Title: NKAPL, Nkap_C domain-containing protein in Gallus gallus

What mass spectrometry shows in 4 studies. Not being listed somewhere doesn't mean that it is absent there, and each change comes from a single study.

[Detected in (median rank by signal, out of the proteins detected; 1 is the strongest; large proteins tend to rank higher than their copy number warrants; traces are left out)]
- bursa of Fabricius (Gallus gallus with Reticuloendotheliosis virus) [rank 3500 of 5600 (1 study)]
- midbrain [rank 4000 of 5800 (1 study)]

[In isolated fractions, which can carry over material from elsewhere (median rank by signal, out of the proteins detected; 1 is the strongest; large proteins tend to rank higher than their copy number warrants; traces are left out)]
- DT40 cells, chromatin [rank 1400 of 5700 (1 study)]

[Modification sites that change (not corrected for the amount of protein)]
- S50 phosphorylation (Q5ZIJ3): cold storage at 16 °C for 1 day vs fresh, in chicken embryos (blastoderm): 1.7× lower (n=3)
- S50 phosphorylation (Q5ZIJ3): diapause (cold storage at 16 °C for about a week) vs fresh, in chicken embryos (blastoderm): 1.6× lower (n=3)